# SMX2 (Small nuclear ribonucleoprotein G), Saccharomyces cerevisiae

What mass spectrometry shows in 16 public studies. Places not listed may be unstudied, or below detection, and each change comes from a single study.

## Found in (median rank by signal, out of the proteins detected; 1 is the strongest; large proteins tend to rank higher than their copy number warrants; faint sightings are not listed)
• cultured cells: rank 1900 of 4000 (13 studies, middle half 1400 to 2400)

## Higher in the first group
• whi2 deletion vs wild type — Saccharomyces cerevisiae P1 strain colonies grown 4 days on GMA medium — 1.5-fold (n=3)

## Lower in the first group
• 2 ug/ml tunicamycin (3 h) vs untreated — whole-cell homogenate of Saccharomyces cerevisiae (strain SSY122) cells grown in SCD medium — quantified only in untreated (n=3)

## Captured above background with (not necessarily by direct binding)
• HA-PUB1 WT pull-down vs background control pull-down — anti-HA pull-downs from Saccharomyces cerevisiae cell lysates — 4-fold (n=5)
• HA-PUB1 mutant N pull-down vs background control pull-down — anti-HA pull-downs from Saccharomyces cerevisiae cell lysates — 2.6-fold (n=5)